Bordetella pertussis rbfA Ribosome-binding factor A

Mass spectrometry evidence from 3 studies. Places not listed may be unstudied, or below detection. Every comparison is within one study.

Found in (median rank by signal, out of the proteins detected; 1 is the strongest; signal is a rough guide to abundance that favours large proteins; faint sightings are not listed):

cultured cells [rank 460 of 1400 (3 studies, 140 to 650)]

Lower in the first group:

Bordetella pertussis Tohama I cultured in Steiner-Scholte medium; hfq deletion vs wild type, both in iron-depleted medium: 2.7× (n=4)
Bordetella pertussis Tohama I cultured in Steiner-Scholte medium; iron-depleted vs iron-replete medium, hfq mutant: 2.4× (n=4)
TCA-precipitated culture supernatant of Bordetella pertussis Tohama I grown in Stainer-Scholte medium; JN1 rplN 5'-UTR mutant vs wild type: 1.8× (n=3)